## pyrR, Bifunctional protein PyrR, Streptomyces coelicolor

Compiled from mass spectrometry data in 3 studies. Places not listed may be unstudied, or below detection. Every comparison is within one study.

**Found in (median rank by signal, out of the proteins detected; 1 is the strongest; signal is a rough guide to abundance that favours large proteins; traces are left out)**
* cultured cells — #1100 of 1800 (3 studies, 760 to 1300)

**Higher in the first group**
* mycelium of Streptomyces coelicolor M1152 from batch fermentations | 65 h vs 33 h after inoculation (after vs before phosphate depletion) | 2-fold (n=3)
* Streptomyces coelicolor colonies grown on SFM agar | strain 2H1I vs wild type | 25-fold (n=3)
* Streptomyces coelicolor colonies grown on SFM agar | strain 9H1A vs wild type | 25-fold (n=3)